# Afamin (AFM), Oryctolagus cuniculus

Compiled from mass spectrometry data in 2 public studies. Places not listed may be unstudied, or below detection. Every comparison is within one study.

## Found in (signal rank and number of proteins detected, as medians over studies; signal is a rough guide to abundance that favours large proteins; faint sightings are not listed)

heart left ventricle: #1600 of 4300 (1 study)

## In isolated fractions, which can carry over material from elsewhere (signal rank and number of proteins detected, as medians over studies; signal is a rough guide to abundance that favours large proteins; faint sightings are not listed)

blood serum, depleted of abundant proteins (Oryctolagus cuniculus with Schistosoma japonicum): #48 of 280 (1 study)
blood serum, depleted of abundant proteins: #65 of 310 (1 study)

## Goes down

6 weeks after Schistosoma japonicum infection vs before infection [serum of New Zealand rabbits depleted of albumin and IgG]: 22× (n=3, technical repeats)